**MASP2, Mannan binding lectin serine peptidase 2 in Bos taurus**

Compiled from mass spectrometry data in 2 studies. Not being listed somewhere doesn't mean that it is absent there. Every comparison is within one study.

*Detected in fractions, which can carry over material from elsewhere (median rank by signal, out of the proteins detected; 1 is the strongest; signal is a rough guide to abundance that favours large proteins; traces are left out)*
ovarian medulla, decellularized extracellular matrix: no. 160 of 2200 (1 study)
blood serum, filter-retained particles: no. 130 of 1100 (1 study)
oviduct, decellularized extracellular matrix: no. 200 of 2500 (1 study)
ovarian cortex, decellularized extracellular matrix: no. 200 of 1900 (1 study)
endometrium, decellularized extracellular matrix: no. 490 of 1900 (1 study)

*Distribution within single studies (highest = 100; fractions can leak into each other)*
ovarian medulla decellularized extracellular matrix 100, ovarian cortex decellularized extracellular matrix 71, oviduct decellularized extracellular matrix 65, endometrium decellularized extracellular matrix 19

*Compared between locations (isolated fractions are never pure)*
endometrium vs oviduct — Bos taurus decellularized extracellular matrix — 3.3x lower (n=10)